== Cavia porcellus Uncharacterized protein (MYO1C) ==

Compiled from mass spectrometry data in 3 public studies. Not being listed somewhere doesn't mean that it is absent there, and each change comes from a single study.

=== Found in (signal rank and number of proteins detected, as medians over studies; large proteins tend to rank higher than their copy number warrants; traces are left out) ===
choroid  rank 77 of 6700 (1 study)
sclera  rank 100 of 6100 (1 study)
cochlea  rank 800 of 1300 (1 study)

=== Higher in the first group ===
aortic constriction plus isoproterenol heart failure vs sham control, in left ventricle free wall of guinea pig hearts: 1.3× (n=4)

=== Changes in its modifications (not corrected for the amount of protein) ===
S737 phosphorylation (XP_005003610.1): aortic constriction plus isoproterenol heart failure vs sham control, in left ventricle free wall of guinea pig hearts: 1.4× higher (n=4)